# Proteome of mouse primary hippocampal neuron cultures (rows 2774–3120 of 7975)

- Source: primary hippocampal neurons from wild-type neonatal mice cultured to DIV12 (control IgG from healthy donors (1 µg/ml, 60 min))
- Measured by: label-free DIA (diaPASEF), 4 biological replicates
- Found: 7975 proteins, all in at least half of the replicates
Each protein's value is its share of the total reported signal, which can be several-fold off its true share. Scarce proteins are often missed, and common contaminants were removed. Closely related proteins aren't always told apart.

2774. [F-actin]-monooxygenase MICAL3 (Mical3)	61 ppm
2775. Ethanolamine-phosphate cytidylyltransferase (Pcyt2)	61 ppm
2776. Tubulin polymerization-promoting protein family member 3 (Tppp3)	61 ppm
2777. Epidermal growth factor receptor (Egfr)	61 ppm
2778. Trafficking protein particle complex subunit 11 (Trappc11)	61 ppm
2779. Intraflagellar transport protein 22 homolog (Ift22)	61 ppm
2780. Protein phosphatase 1 regulatory subunit 29 (Elfn2)	61 ppm
2781. SH3 domain-containing kinase-binding protein 1 (Sh3kbp1)	61 ppm
2782. 55 kDa erythrocyte membrane protein (Mpp1)	61 ppm
2783. Protein sidekick-2 (Sdk2)	61 ppm
2784. Delta and Notch-like epidermal growth factor-related receptor (Dner)	61 ppm
2785. Zinc finger SWIM domain-containing protein 8 (Zswim8)	61 ppm
2786. Calcium-independent phospholipase A2-gamma (Pnpla8)	61 ppm
2787. Cadherin-13 (Cdh13)	61 ppm
2788. La-related protein 6 (Larp6)	61 ppm
2789. Protocadherin 9 (Pcdh9)	61 ppm
2790. Sphingomyelin phosphodiesterase 3 (Smpd3)	61 ppm
2791. Protein O-glucosyltransferase 1 (Poglut1)	61 ppm
2792. Serrate RNA effector molecule homolog (Srrt)	61 ppm
2793. Ubiquitin carboxyl-terminal hydrolase 8 (Usp8)	61 ppm
2794. SWISS-PROT:Q5D862	61 ppm
2795. DnaJ homolog subfamily C member 7 (Dnajc7)	61 ppm
2796. Ubiquitin carboxyl-terminal hydrolase 39 (Usp39)	61 ppm
2797. Transport and Golgi organization protein 1 homolog (Mia3)	61 ppm
2798. Zinc finger and BTB domain containing 16 (Zbtb16)	60 ppm
2799. Ubiquitin conjugation factor E4 A (Ube4a)	60 ppm
2800. Mitochondrial adenyl nucleotide antiporter SLC25A25 (Slc25a25)	60 ppm
2801. Exopolyphosphatase PRUNE1 (Prune1)	60 ppm
2802. Hydroxyacylglutathione hydrolase, mitochondrial (Hagh)	60 ppm
2803. Purine-rich element-binding protein gamma (Purg)	60 ppm
2804. PHD finger protein 14 (Phf14)	60 ppm
2805. Small ribosomal subunit protein uS11m (Mrps11)	60 ppm
2806. Ubiquitin-protein ligase E3B (Ube3b)	60 ppm
2807. Glutamate receptor-interacting protein 1 (Grip1)	60 ppm
2808. Early endosome antigen 1 (Eea1)	60 ppm
2809. Reticulocalbin-1 (Rcn1)	60 ppm
2810. Uncharacterized protein C1orf198 homolog (Q8C3W1)	60 ppm
2811. Protein arginine N-methyltransferase 3 (Prmt3)	60 ppm
2812. Trafficking protein particle complex subunit 1 (Trappc1)	60 ppm
2813. Glycogen [starch] synthase, muscle (Gys1)	60 ppm
2814. Coiled-coil domain-containing protein 177 (Ccdc177)	60 ppm
2815. Sodium- and chloride-dependent glycine transporter 1 (Slc6a9)	60 ppm
2816. UBX domain-containing protein 6 (Ubxn6)	60 ppm
2817. Neuroblastoma amplified sequence (Nbas)	60 ppm
2818. E3 ubiquitin-protein ligase ZNRF2 (Znrf2)	60 ppm
2819. Myeloid-associated differentiation marker (Myadm)	60 ppm
2820. Ankyrin repeat and MYND domain-containing protein 2 (Ankmy2)	60 ppm
2821. Cathepsin B (Ctsb)	60 ppm
2822. RNA 3'-terminal phosphate cyclase (RtcA)	60 ppm
2823. SUMO-activating enzyme subunit 2 (Uba2)	60 ppm
2824. Nucleoporin 205 (Nup205)	60 ppm
2825. Glucose-fructose oxidoreductase domain-containing protein 1 (Gfod1)	60 ppm
2826. Annexin A5 (Anxa5)	60 ppm
2827. Tubulin-specific chaperone D (Tbcd)	60 ppm
2828. Ras-related protein Rab-9A (Rab9a)	59 ppm
2829. Serine/threonine-protein kinase 4 (Stk4)	59 ppm
2830. Actin-histidine N-methyltransferase (Setd3)	59 ppm
2831. Protein SON (Son)	59 ppm
2832. N-alpha-acetyltransferase 10 (Naa10)	59 ppm
2833. Calsyntenin-3 (Clstn3)	59 ppm
2834. Golgi resident protein GCP60 (Acbd3)	59 ppm
2835. 5-oxoprolinase (Oplah)	59 ppm
2836. Membrane-associated guanylate kinase, WW and PDZ domain-containing protein 2 (Magi2)	59 ppm
2837. Protein diaphanous homolog 1 (Diaph1)	59 ppm
2838. Sodium/potassium/calcium exchanger 2 (Slc24a2)	59 ppm
2839. Large ribosomal subunit protein uL22m (Mrpl22)	59 ppm
2840. Tight junction protein 1 (Tjp1)	59 ppm
2841. DOMON domain-containing protein FRRS1L (Frrs1l)	59 ppm
2842. Short-chain specific acyl-CoA dehydrogenase, mitochondrial (Acads)	59 ppm
2843. Biogenesis of lysosome-related organelles complex 1 subunit 6 (Bloc1s6)	59 ppm
2844. Calcium/calmodulin-dependent protein kinase kinase 1 (Camkk1)	59 ppm
2845. Protein argonaute-2 (Ago2)	59 ppm
2846. Palladin (Palld)	59 ppm
2847. Leucine-rich repeat and calponin homology domain-containing protein 2 (Lrch2)	59 ppm
2848. Potassium voltage-gated channel subfamily A member 1 (Kcna1)	59 ppm
2849. SH3 and multiple ankyrin repeat domains protein 3 (Shank3)	59 ppm
2850. Small ribosomal subunit protein uS15m (Mrps15)	59 ppm
2851. Protein LSM12 (Lsm12)	59 ppm
2852. Pyrroline-5-carboxylate reductase 1, mitochondrial (Pycr1)	59 ppm
2853. Caspase-6 (Casp6)	59 ppm
2854. Very long chain fatty acid elongase 5 (Elovl5)	59 ppm
2855. Calcineurin B homologous protein 1 (Chp1)	59 ppm
2856. RNA-binding protein FXR2 (Fxr2)	59 ppm
2857. Symplekin (Sympk)	59 ppm
2858. Vacuolar protein sorting-associated protein 41 homolog (Vps41)	59 ppm
2859. Eukaryotic translation initiation factor 2 subunit 3, Y-linked (Eif2s3y)	59 ppm
2860. Endothelial differentiation-related factor 1 (Edf1)	59 ppm
2861. FERM domain-containing protein 4A (Frmd4a)	58 ppm
2862. Anaphase-promoting complex subunit 2 (Anapc2)	58 ppm
2863. Tetraspanin-9 (Tspan9)	58 ppm
2864. Leucyl-cystinyl aminopeptidase (Lnpep)	58 ppm
2865. Aminopeptidase B (Rnpep)	58 ppm
2866. Myocardin-related transcription factor B (Mrtfb)	58 ppm
2867. Splicing regulator ARVCF (Arvcf)	58 ppm
2868. Synaptotagmin-5 (Syt5)	58 ppm
2869. Cell division cycle 5-like protein (Cdc5l)	58 ppm
2870. BUB3-interacting and GLEBS motif-containing protein ZNF207 (Znf207)	58 ppm
2871. Mineralization regulator ANKH (Ankh)	58 ppm
2872. Protein IMPACT (Impact)	58 ppm
2873. cAMP and cAMP-inhibited cGMP 3',5'-cyclic phosphodiesterase 10A (Pde10a)	58 ppm
2874. H(+)/Cl(-) exchange transporter 3 (Clcn3)	58 ppm
2875. Holocytochrome c-type synthase (Hccs)	58 ppm
2876. tRNA-dihydrouridine(47) synthase [NAD(P)(+)]-like (Dus3l)	58 ppm
2877. PDZ domain containing 2 (Pdzd2)	58 ppm
2878. YTH domain-containing family protein 3 (Ythdf3)	58 ppm
2879. Protein phosphatase 1B (Ppm1b)	58 ppm
2880. Serine/threonine-protein phosphatase 2A 56 kDa regulatory subunit alpha isoform (Ppp2r5a)	58 ppm
2881. Girdin (Ccdc88a)	58 ppm
2882. E3 ubiquitin-protein ligase ARIH1 (Arih1)	58 ppm
2883. Volume-regulated anion channel subunit LRRC8A (Lrrc8a)	58 ppm
2884. Coatomer subunit gamma-2 (Copg2)	58 ppm
2885. Trafficking protein particle complex 8 (Trappc8)	58 ppm
2886. WD repeat-containing protein 82 (Wdr82)	58 ppm
2887. Inactive phospholipase C-like protein 2 (Plcl2)	58 ppm
2888. Golgi-resident adenosine 3',5'-bisphosphate 3'-phosphatase (Bpnt2)	58 ppm
2889. Conserved oligomeric Golgi complex subunit 4 (Cog4)	58 ppm
2890. Partner of Y14 and mago (Pym1)	58 ppm
2891. NAD-dependent malic enzyme, mitochondrial (Me2)	58 ppm
2892. Ubiquitin-associated domain-containing protein 2 (Ubac2)	58 ppm
2893. UDP-N-acetylhexosamine pyrophosphorylase-like protein 1 (Uap1l1)	58 ppm
2894. Astrotactin-2 (Astn2)	58 ppm
2895. Ephrin-B3 (Efnb3)	58 ppm
2896. COMM domain-containing protein 3 (Commd3)	58 ppm
2897. TP53-binding protein 1 (Tp53bp1)	58 ppm
2898. ATP-dependent RNA helicase DDX42 (Ddx42)	58 ppm
2899. Importin subunit alpha-7 (Kpna6)	58 ppm
2900. NudC domain-containing protein 2 (Nudcd2)	58 ppm
2901. Anaphase-promoting complex subunit 4 (Anapc4)	58 ppm
2902. Arf-GAP with coiled-coil, ANK repeat and PH domain-containing protein 2 (Acap2)	58 ppm
2903. XK-related protein 4 (Xkr4)	58 ppm
2904. 5'-AMP-activated protein kinase catalytic subunit alpha-2 (Prkaa2)	58 ppm
2905. STE20/SPS1-related proline-alanine-rich protein kinase (Stk39)	57 ppm
2906. Calcium homeostasis endoplasmic reticulum protein (Cherp)	57 ppm
2907. THO complex subunit 2 (Thoc2)	57 ppm
2908. Lipid droplet-associated hydrolase (Ldah)	57 ppm
2909. Actin-related protein 2/3 complex subunit 1B (Arpc1b)	57 ppm
2910. Unconventional myosin-IXa (Myo9a)	57 ppm
2911. Transcriptional repressor p66-beta (Gatad2b)	57 ppm
2912. Deubiquitinase OTUD6B (Otud6b)	57 ppm
2913. Tropomyosin alpha-4 chain (Tpm4)	57 ppm
2914. Protein LZIC (Lzic)	57 ppm
2915. ATP synthase F(1) complex subunit epsilon, mitochondrial (Atp5f1e)	57 ppm
2916. Zinc finger protein 638 (Znf638)	57 ppm
2917. Phosphatase and actin regulator 1 (Phactr1)	57 ppm
2918. Lon protease homolog 2, peroxisomal (Lonp2)	57 ppm
2919. Vang-like protein 2 (Vangl2)	57 ppm
2920. Etoposide-induced protein 2.4 (Ei24)	57 ppm
2921. Peroxisomal targeting signal 1 receptor (Pex5)	57 ppm
2922. Osteoclast-stimulating factor 1 (Ostf1)	57 ppm
2923. Voltage-dependent L-type calcium channel subunit beta-3 (Cacnb3)	57 ppm
2924. ADP-ribosylation factor 2 (Arf2)	57 ppm
2925. EH domain-binding protein 1 (Ehbp1)	57 ppm
2926. U6 snRNA-associated Sm-like protein LSm2 (Lsm2)	57 ppm
2927. COMM domain-containing protein 10 (Commd10)	57 ppm
2928. CDGSH iron-sulfur domain-containing protein 2 (Cisd2)	57 ppm
2929. HECT and RLD domain containing E3 ubiquitin protein ligase family member 1 (Herc1)	57 ppm
2930. Dipeptidyl peptidase 3 (Dpp3)	57 ppm
2931. Centrin-2 (Cetn2)	57 ppm
2932. Gamma-tubulin complex component 2 (Tubgcp2)	57 ppm
2933. Ephrin type-B receptor 2 (Ephb2)	57 ppm
2934. Acidic fibroblast growth factor intracellular-binding protein (Fibp)	57 ppm
2935. Conserved oligomeric Golgi complex subunit 7 (Cog7)	57 ppm
2936. Metallothionein-1 (Mt1)	57 ppm
2937. Glutamate carboxypeptidase 2 (Folh1)	57 ppm
2938. Ubiquitin carboxyl-terminal hydrolase 32 (Usp32)	57 ppm
2939. Ethanolaminephosphotransferase 1 (Selenoi)	57 ppm
2940. Potassium/sodium hyperpolarization-activated cyclic nucleotide-gated channel 1 (Hcn1)	57 ppm
2941. Histone-lysine N-methyltransferase 2D (Kmt2d)	57 ppm
2942. Cell division cycle protein 16 homolog (Cdc16)	57 ppm
2943. Small ribosomal subunit protein uS14m (Mrps14)	57 ppm
2944. Ceramide synthase 1 (Cers1)	57 ppm
2945. tRNA (34-2'-O)-methyltransferase regulator WDR6 (Wdr6)	57 ppm
2946. E3 ubiquitin-protein ligase TRIM32 (Trim32)	57 ppm
2947. Zinc transporter ZIP3 (Slc39a3)	57 ppm
2948. HIG1 domain family member 1A, mitochondrial (Higd1a)	57 ppm
2949. Translin (Tsn)	57 ppm
2950. Spliceosome associated factor 3, U4/U6 recycling protein (Sart3)	56 ppm
2951. WASH complex subunit 1 (Washc1)	56 ppm
2952. Charged multivesicular body protein 1a (Chmp1a)	56 ppm
2953. Receptor-type tyrosine-protein phosphatase F (Ptprf)	56 ppm
2954. ADP-ribose glycohydrolase MACROD1 (Macrod1)	56 ppm
2955. Type 1 phosphatidylinositol 4,5-bisphosphate 4-phosphatase (Pip4p1)	56 ppm
2956. D-dopachrome decarboxylase (Ddt)	56 ppm
2957. Oxysterol-binding protein-related protein 2 (Osbpl2)	56 ppm
2958. Beta-1,4 N-acetylgalactosaminyltransferase 1 (B4galnt1)	56 ppm
2959. DNA-directed RNA polymerases I, II, and III subunit RPABC3 (Polr2h)	56 ppm
2960. Protein FAM241B (Fam241b)	56 ppm
2961. Ubiquitin domain-containing protein 2 (Ubtd2)	56 ppm
2962. Contactin-2 (Cntn2)	56 ppm
2963. ATP-binding cassette sub-family F member 2 (Abcf2)	56 ppm
2964. Protein MAL2 (Mal2)	56 ppm
2965. PITH domain-containing protein 1 (Pithd1)	56 ppm
2966. Protein RCC2 (Rcc2)	56 ppm
2967. N-alpha-acetyltransferase 25, NatB auxiliary subunit (Naa25)	56 ppm
2968. High mobility group protein HMG-I/HMG-Y (Hmga1)	56 ppm
2969. Nucleoprotein TPR (Tpr)	56 ppm
2970. Phosphatidylglycerophosphatase and protein-tyrosine phosphatase 1 (Ptpmt1)	56 ppm
2971. U4/U6.U5 tri-snRNP-associated protein 1 (Sart1)	56 ppm
2972. Ufm1-specific protease 2 (Ufsp2)	56 ppm
2973. Serine/threonine-protein kinase Nek6 (Nek6)	56 ppm
2974. NEDD8-activating enzyme E1 catalytic subunit (Uba3)	56 ppm
2975. Probable N-acetyltransferase 14 (Nat14)	56 ppm
2976. Large ribosomal subunit protein mL50 (Mrpl50)	56 ppm
2977. Synaptotagmin-7 (Syt7)	56 ppm
2978. Kynurenine--oxoglutarate transaminase 3 (Kyat3)	56 ppm
2979. Phosphoribosylformylglycinamidine synthase (Pfas)	56 ppm
2980. Arf-GAP with GTPase, ANK repeat and PH domain-containing protein 1 (Agap1)	56 ppm
2981. NIF3-like protein 1 (Nif3l1)	56 ppm
2982. Mannosyl-oligosaccharide 1,2-alpha-mannosidase IB (Man1a2)	56 ppm
2983. Mannose-6-phosphate isomerase (Mpi)	56 ppm
2984. U6 snRNA-associated Sm-like protein LSm1 (Lsm1)	56 ppm
2985. Rho GTPase-activating protein 32 (Arhgap32)	56 ppm
2986. Signal recognition particle subunit SRP72 (Srp72)	56 ppm
2987. Sorting nexin-30 (Snx30)	56 ppm
2988. Solute carrier family 12 member 7 (Slc12a7)	56 ppm
2989. Large ribosomal subunit protein mL55 (Mrpl55)	56 ppm
2990. Serine/threonine-protein phosphatase 6 regulatory subunit 1 (Ppp6r1)	56 ppm
2991. Arfaptin-2 (Arfip2)	55 ppm
2992. Golgin B1 (Golgb1)	55 ppm
2993. Protein CutA (Cuta)	55 ppm
2994. Protein arginine N-methyltransferase 8 (Prmt8)	55 ppm
2995. Secretogranin-1 (Chgb)	55 ppm
2996. 2-amino-3-ketobutyrate coenzyme A ligase, mitochondrial (Gcat)	55 ppm
2997. Phosphoglucomutase-1 (Pgm1)	55 ppm
2998. Serine hydrolase RBBP9 (Rbbp9)	55 ppm
2999. Solute carrier family 23 member 2 (Slc23a2)	55 ppm
3000. Ragulator complex protein LAMTOR2 (Lamtor2)	55 ppm
3001. Oxidation resistance protein 1 (Oxr1)	55 ppm
3002. Ubiquitin-associated protein 2 (Ubap2)	55 ppm
3003. MICOS complex subunit Mic27 (Apool)	55 ppm
3004. Threonine--tRNA ligase, mitochondrial (Tars2)	55 ppm
3005. Protein 4.1 (Epb41)	55 ppm
3006. Density-regulated protein (Denr)	55 ppm
3007. Rho family-interacting cell polarization regulator 1 (Ripor1)	55 ppm
3008. Tomoregulin-2 (Tmeff2)	55 ppm
3009. Delta(3,5)-Delta(2,4)-dienoyl-CoA isomerase, mitochondrial (Ech1)	55 ppm
3010. Cell division cycle protein 23 homolog (Cdc23)	55 ppm
3011. Nucleolar transcription factor 1 (Ubtf)	55 ppm
3012. Small integral membrane protein 8 (Smim8)	55 ppm
3013. Transcription termination factor 2, mitochondrial (Mterf2)	55 ppm
3014. Guanine nucleotide-binding protein subunit beta-4 (Gnb4)	55 ppm
3015. Transmembrane protein 214 (Tmem214)	55 ppm
3016. YEATS domain-containing protein 2 (Yeats2)	55 ppm
3017. Casein kinase I isoform delta (Csnk1d)	55 ppm
3018. Target of rapamycin complex subunit LST8 (Mlst8)	55 ppm
3019. Protein transport protein Sec16A (Sec16a)	54 ppm
3020. Serpin B6 (Serpinb6)	54 ppm
3021. Metallothionein-2 (Mt2)	54 ppm
3022. Death-associated protein kinase 1 (Dapk1)	54 ppm
3023. 2',5'-phosphodiesterase 12 (Pde12)	54 ppm
3024. Natural resistance-associated macrophage protein 2 (Slc11a2)	54 ppm
3025. Uroporphyrinogen decarboxylase (Urod)	54 ppm
3026. Neurotrophic factor BDNF precursor form (Bdnf)	54 ppm
3027. Tyrosine-protein kinase JAK1 (Jak1)	54 ppm
3028. E3 ubiquitin-protein ligase MIB1 (Mib1)	54 ppm
3029. Anaphase-promoting complex subunit 1 (Anapc1)	54 ppm
3030. Nuclear factor 1 A-type (Nfia)	54 ppm
3031. Amyloid-beta A4 precursor protein-binding family A member 2 (Apba2)	54 ppm
3032. Tyrosine-protein phosphatase non-receptor type 23 (Ptpn23)	54 ppm
3033. Tyrosine-protein kinase Fer (Fer)	54 ppm
3034. Sphingomyelin phosphodiesterase (Smpd1)	54 ppm
3035. Sortilin-related receptor (Sorl1)	54 ppm
3036. Peflin (Pef1)	54 ppm
3037. Guanine nucleotide exchange factor DBS (Mcf2l)	54 ppm
3038. Secretogranin-3 (Scg3)	54 ppm
3039. Protein Aster-A (Gramd1a)	54 ppm
3040. U4/U6 small nuclear ribonucleoprotein Prp3 (Prpf3)	54 ppm
3041. Regulator of G-protein signaling 6 (Rgs6)	54 ppm
3042. Voltage-dependent calcium channel subunit alpha-2/delta-2 (Cacna2d2)	54 ppm
3043. Phosphorylated adapter RNA export protein (Phax)	54 ppm
3044. Disks large homolog 1 (Dlg1)	54 ppm
3045. Atypical kinase COQ8B, mitochondrial (Coq8b)	54 ppm
3046. Zinc transporter ZIP6 (Slc39a6)	54 ppm
3047. Plastin-3 (Pls3)	54 ppm
3048. Leucine-rich repeat and fibronectin type III domain-containing protein 1 (Lrfn1)	54 ppm
3049. Large ribosomal subunit protein uL16m (Mrpl16)	54 ppm
3050. Amyloid protein-binding protein 2 (Appbp2)	54 ppm
3051. Phosphoinositide 3-kinase regulatory subunit 4 (Pik3r4)	54 ppm
3052. Alpha-1-syntrophin (Snta1)	54 ppm
3053. Vacuolar protein sorting-associated protein 11 homolog (Vps11)	54 ppm
3054. COMM domain-containing protein 5 (Commd5)	54 ppm
3055. SRSF protein kinase 1 (Srpk1)	54 ppm
3056. Metabotropic glycine receptor (Gpr158)	54 ppm
3057. Dedicator of cytokinesis protein 7 (Dock7)	54 ppm
3058. Sorting nexin-16 (Snx16)	54 ppm
3059. Trafficking protein particle complex subunit 14 (Trappc14)	54 ppm
3060. Vacuolar protein sorting-associated protein 4B (Vps4b)	54 ppm
3061. Sarcolemmal membrane-associated protein (Slmap)	54 ppm
3062. Lysophospholipid acyltransferase LPCAT4 (Lpcat4)	54 ppm
3063. Zinc finger CCCH domain-containing protein 14 (Zc3h14)	54 ppm
3064. Trafficking protein particle complex subunit 12 (Trappc12)	54 ppm
3065. Phosphatidylinositol 4,5-bisphosphate 3-kinase catalytic subunit beta isoform (Pik3cb)	53 ppm
3066. Neuroendocrine convertase 1 (Pcsk1)	53 ppm
3067. Tetratricopeptide repeat protein 5 (Ttc5)	53 ppm
3068. Ring finger protein 113A2 (Rnf113a2)	53 ppm
3069. Phosphatidylserine synthase 2 (Ptdss2)	53 ppm
3070. Protein arginine methyltransferase NDUFAF7, mitochondrial (Ndufaf7)	53 ppm
3071. PDZ and LIM domain protein 4 (Pdlim4)	53 ppm
3072. DnaJ homolog subfamily C member 8 (Dnajc8)	53 ppm
3073. WAS/WASL-interacting protein family member 2 (Wipf2)	53 ppm
3074. Kinesin-like protein KIF1B (Kif1b)	53 ppm
3075. Sodium channel regulatory subunit beta-3 (Scn3b)	53 ppm
3076. La-related protein 4B (Larp4b)	53 ppm
3077. Ceramide synthase 6 (Cers6)	53 ppm
3078. Bifunctional 3'-phosphoadenosine 5'-phosphosulfate synthase 1 (Papss1)	53 ppm
3079. Ubiquitin-like-conjugating enzyme ATG3 (Atg3)	53 ppm
3080. Glycosylated lysosomal membrane protein (Glmp)	53 ppm
3081. H/ACA ribonucleoprotein complex subunit 1 (Gar1)	53 ppm
3082. Serine/threonine-protein kinase WNK2 (Wnk2)	53 ppm
3083. Large ribosomal subunit protein uL11m (Mrpl11)	53 ppm
3084. Mitochondrial uncoupling protein 4 (Slc25a27)	53 ppm
3085. Vacuolar fusion protein CCZ1 homolog (Ccz1)	53 ppm
3086. Isobutyryl-CoA dehydrogenase, mitochondrial (Acad8)	53 ppm
3087. Protein shisa-4 (Shisa4)	53 ppm
3088. Transmembrane emp24 domain-containing protein 4 (Tmed4)	53 ppm
3089. Inositol 1,4,5-trisphosphate-gated calcium channel ITPR1 (Itpr1)	53 ppm
3090. Protocadherin alpha C2 (Pcdhac2)	53 ppm
3091. WASH complex subunit 4 (Washc4)	53 ppm
3092. Cartilage acidic protein 1 (Crtac1)	53 ppm
3093. COUP transcription factor 1 (Nr2f1)	53 ppm
3094. Nucleoplasmin-3 (Npm3)	53 ppm
3095. Cyclin-dependent kinase 16 (Cdk16)	53 ppm
3096. Short coiled-coil protein (Scoc)	53 ppm
3097. Protein GOLM2 (Golm2)	53 ppm
3098. Signal recognition particle 14 kDa protein (Srp14)	53 ppm
3099. CD63 antigen (Cd63)	53 ppm
3100. Fructose-2,6-bisphosphatase TIGAR (Tigar)	53 ppm
3101. Ubiquitin carboxyl-terminal hydrolase isozyme L5 (Uchl5)	53 ppm
3102. VIP36-like protein (Lman2l)	53 ppm
3103. SH3 domain-binding glutamic acid-rich-like protein 3 (Sh3bgrl3)	53 ppm
3104. Thioredoxin, mitochondrial (Txn2)	53 ppm
3105. E3 ubiquitin-protein ligase MYCBP2 (Mycbp2)	53 ppm
3106. Epidermal growth factor receptor substrate 15 (Eps15)	52 ppm
3107. Small ubiquitin-related modifier 1 (Sumo1)	52 ppm
3108. PEX5-related protein (Pex5l)	52 ppm
3109. Helicase-like transcription factor (Hltf)	52 ppm
3110. Guanidinoacetate N-methyltransferase (Gamt)	52 ppm
3111. SH2B adapter protein 1 (Sh2b1)	52 ppm
3112. High mobility group protein 20A (Hmg20a)	52 ppm
3113. LIM and calponin homology domains-containing protein 1 (Limch1)	52 ppm
3114. ATP-dependent DNA/RNA helicase DHX36 (Dhx36)	52 ppm
3115. Receptor-type tyrosine-protein phosphatase eta (Ptprj)	52 ppm
3116. Integrator complex subunit 6 (Ints6)	52 ppm
3117. Carbonyl reductase [NADPH] 3 (Cbr3)	52 ppm
3118. ER membrane protein complex subunit 8 (Emc8)	52 ppm
3119. FHF complex subunit HOOK-interacting protein 1B (Fhip1b)	52 ppm
3120. Hydroxysteroid dehydrogenase-like protein 2 (Hsdl2)	52 ppm